## Human fasting blood plasma metabolites in treatment-resistant depression before electroconvulsive therapy, ECT non-responders (negative-mode LC-MS)

Morning fasting EDTA plasma was collected from adults with treatment-resistant major depression or bipolar depression just before their first electroconvulsive therapy (ECT) session. These patients were later classed as not responding to the course of ECT. Small molecules were profiled by untargeted reversed-phase LC-MS in negative ion mode, which favours acids such as free fatty acids and organic acids.

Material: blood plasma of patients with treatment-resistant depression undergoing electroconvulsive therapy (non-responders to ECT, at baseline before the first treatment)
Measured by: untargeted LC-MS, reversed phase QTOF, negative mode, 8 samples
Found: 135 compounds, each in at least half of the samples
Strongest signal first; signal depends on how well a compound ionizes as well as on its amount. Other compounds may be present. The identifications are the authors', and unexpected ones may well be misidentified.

Oleic acid
Linoleic acid
Citric acid
Palmitic acid
Stearic acid
Isocitric acid
Uric acid
Palmitoleic acid
4-Methyl-2-oxovaleric acid
DHEA sulfate
Arachidonic acid
3-Methyl-2-oxovaleric acid
gamma-Linolenic acid
alpha-Linolenic acid
FA 22:6
LPC 16:0
Myristic acid
Tryptophan
Phenylalanine
2-Hydroxy-3-methylbutyric acid
Hyodeoxycholic acid
Tyrosine
cis-Aconitic acid or trans-Aconitic acid
Heptadecanoic acid
Dehydroascorbic acid
FA 20:1
Leucine or Isoleucine
Uridine
N-Acetylalanine
Hippuric acid
Paraxanthine
Theophylline
Cortisol
Lauric acid
Myristoleic acid
Glutamine
Succinic acid
Methylmalonic acid
Phenyl acetate
Hydroxyphenyllactic acid
Lignoceric acid
Salicylic acid
3-Hydroxy-3-methylglutaric acid
Nervonic acid
3-Methylxanthine
2-Aminoethylphosphonic acid
1-Methylxanthine
Histidine
Arachidic acid
Phytanic acid
Behenic acid
Cycloheptanecarboxylic acid
Azelaic acid
LPE 18:0
Malic acid
Pantothenic acid
Lyxose
IDP
4-Pyridoxic acid
Mandelic acid
2-Hydroxybutyric acid
Deoxycholic acid
Cortisone
2-Hydroxyisobutyric acid
Xanthine
Purine
Gulonic acid
Arabinose
Gluconic acid
4-Nitrobenzoic acid
Catechol
Decanoic acid
Citrulline
Xylose
3-Methylglutaric acid
Adipic acid
Monomethyl glutaric acid
2-Methylglutaric acid
3-Hydroxyphenylacetic acid
Ornithine or D-Ornithine
4-Acetamidobutanoic acid
FA 23:0
N-Acetylaspartic acid
Citramalic acid
Erucic acid
Sebacic acid
Glycocholic acid
Propiolic acid
Glucuronic acid
Galacturonic acid
FA 13:0
3-Hydroxybenzaldehyde
4-Hydroxybenzaldehyde
Benzoic acid
Ursodeoxycholic acid
Ethylmalonic acid
Hexacosanoic acid
Suberic acid
Kynurenine
Taurine
N-Acetylmethionine
N-Acetylneuraminic acid
Glutaric acid or Diacetyl or gamma-Butyrolactone
Cholic acid
Nonanoic acid
Citraconic acid
Hypoxanthine
Mevalonic acid
Lysine
Phthalic acid
5-Hydroxytryptophan
Fructose
Arabitol
Retinoic acid
Thyroxine
12-Hydroxydodecanoic acid
4-Hydroxybenzoic acid
Pterin
Ibuprofen
Glycolithocholic acid
Indole-3-acetic acid
Acetaminophen sulfate
Phenylpyruvic acid
N-Acetylphenylalanine
Galactaric acid or Glucaric acid
Arginine
10-Hydroxydecanoic acid
Urocanic acid
N-Acetyl-D-tryptophan
1-Methyladenosine
Biliverdin
Ibuprofen carboxylic acid
11-Deoxycortisol
Xanthosine
Corticosterone

Free fatty acids such as oleic, linoleic, palmitic and stearic acid lead the list, alongside citric and uric acid, which fits plasma analysed in negative mode. Oleic, elaidic and vaccenic acid share one value because these isomers were not separated, so the three names likely describe a single signal. Caffeine breakdown products such as paraxanthine and theophylline and drug-derived compounds such as ibuprofen and acetaminophen sulfate reflect diet and medication rather than endogenous metabolism.